CD86 T-lymphocyte activation antigen CD86, Homo sapiens [P42081]

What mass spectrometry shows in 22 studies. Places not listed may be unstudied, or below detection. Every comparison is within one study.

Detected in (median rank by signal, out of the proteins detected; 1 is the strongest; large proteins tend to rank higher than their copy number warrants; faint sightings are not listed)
  monocyte-derived mature dendritic cells | no. 520 of 3900 (1 study)
  mature monocyte-derived dendritic cells | no. 550 of 3800 (1 study)
  mature monocyte-derived dendritic cells (Homo sapiens with human herpesvirus 2) | no. 590 of 3800 (1 study)
  monocyte-derived mature dendritic cells (Homo sapiens with Human alphaherpesvirus 2) | no. 620 of 3900 (1 study)
  mature monocyte-derived dendritic cells (Homo sapiens with human herpesvirus 1) | no. 620 of 3800 (1 study)
  monocyte-derived mature dendritic cells (Homo sapiens with Human alphaherpesvirus 1) | no. 680 of 3900 (1 study)
  SeAx cells | no. 1500 of 3500 (1 study)
  Ramos cells | no. 2400 of 6800 (1 study)
  monocyte-derived macrophages | no. 2100 of 5000 (6 studies, 1000 to 3600)
  CD8+ CAR-T cells | no. 3900 of 6400 (1 study)
  KBM-7 cells | no. 5200 of 7500 (1 study)

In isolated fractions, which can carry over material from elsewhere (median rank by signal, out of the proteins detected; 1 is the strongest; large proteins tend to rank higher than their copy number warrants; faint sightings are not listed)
  C91/PL cells, virions (Homo sapiens with Human T-lymphotropic virus 1) | no. 150 of 2100 (1 study)
  P493-6 cells, membranes | no. 180 of 2700 (1 study)
  EBV B lymphoblastoid cells, cell surface | no. 280 of 2700 (1 study)
  ARH-77 cells, cell surface | no. 430 of 2500 (1 study)
  MM.1S cells, cell surface | no. 670 of 2900 (1 study)
  RPMI 8226 cells, cell surface | no. 760 of 2900 (2 studies, 700 to 830)

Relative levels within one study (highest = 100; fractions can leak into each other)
  COG-LL-356h cells 100, TMD5 cells 77, CCRF-SB cells 74, MN-60 cells 72, down to COG-LL-317 cells 5

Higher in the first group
  TGS1 knockdown vs control shRNA — human acute myeloid leukaemia cells — 6.7-fold (n=3)
  EBV infection (2 days) vs uninfected — primary B cells isolated from human peripheral blood and cultured — 3.4-fold (n=3)
  EBV infection (4 days) vs uninfected — primary B cells isolated from human peripheral blood and cultured — 6-fold (n=3)
  EBV infection (7 days) vs uninfected — primary B cells isolated from human peripheral blood and cultured — 8.2-fold (n=3)
  EBV infection (14 days) vs uninfected — primary B cells isolated from human peripheral blood and cultured — 9.8-fold (n=3)
  EBV infection (28 days) vs uninfected — primary B cells isolated from human peripheral blood and cultured — 9.3-fold (n=3)
  M1 polarization (LPS + IFN-gamma) vs M2 polarization (IL-4 + IL-13) — in vitro polarized macrophages derived from blood monocytes of healthy donors — 6.6-fold (n=3)
  ZNF217 knockout vs wild type — human RC-K8 lymphoma cell clones — 1.8-fold (n=4)

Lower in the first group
  M2a (M-CSF, then IL-4 and IL-13) vs M1 (GM-CSF, then LPS and IFN-γ) — primary human monocyte-derived macrophages differentiated in vitro from blood CD14+ monocytes — quantified only in M1 (n=4)
  M2c (M-CSF, then IL-10) vs M1 (GM-CSF, then LPS and IFN-γ) — primary human monocyte-derived macrophages differentiated in vitro from blood CD14+ monocytes — quantified only in M1 (n=4)
  DOT1L inhibitor plus EZH2 inhibitor vs DMSO — human OCI-Ly8 diffuse large B cell lymphoma cells — 1.8-fold (n=4)

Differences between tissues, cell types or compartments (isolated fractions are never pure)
  RS4;11 B-ALL cells vs EBV B lymphoblastoid cells — Homo sapiens cell surface — quantified only in EBV B cells (n=3)

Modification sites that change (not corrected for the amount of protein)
  S292 phosphorylation (P42081): 30 min anti-IgM stimulation vs unstimulated, both with DMSO solvent — human BL-2 Burkitt lymphoma cells — 3.6-fold higher (n=2)
  S292 phosphorylation (P42081): ZNF217 knockout vs wild type — human RC-K8 lymphoma cell clones — 4.4-fold higher (n=4)
  S320 phosphorylation (P42081): 30 min anti-IgM stimulation vs unstimulated, both with DMSO solvent — human BL-2 Burkitt lymphoma cells — 7-fold higher (n=2)
  S321 phosphorylation (P42081): 30 min anti-IgM stimulation vs unstimulated, both with DMSO solvent — human BL-2 Burkitt lymphoma cells — 1.6-fold higher (n=2)